# Glycerol-3-phosphate acyltransferase (plsY), Bordetella pertussis

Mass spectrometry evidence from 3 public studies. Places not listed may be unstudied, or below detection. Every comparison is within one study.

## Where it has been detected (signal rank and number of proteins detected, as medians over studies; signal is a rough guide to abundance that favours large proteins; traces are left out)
cultured cells | no. 760 of 1500 (3 studies, 450 to 1200)

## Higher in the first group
hfq deletion vs wild type, both in iron-depleted medium [Bordetella pertussis Tohama I cultured in Steiner-Scholte medium]: quantified only in hfq mutant iron-depleted (n=4)

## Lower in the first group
iron-depleted vs iron-replete medium, wild type [Bordetella pertussis Tohama I cultured in Steiner-Scholte medium]: quantified only in WT iron-replete (n=4)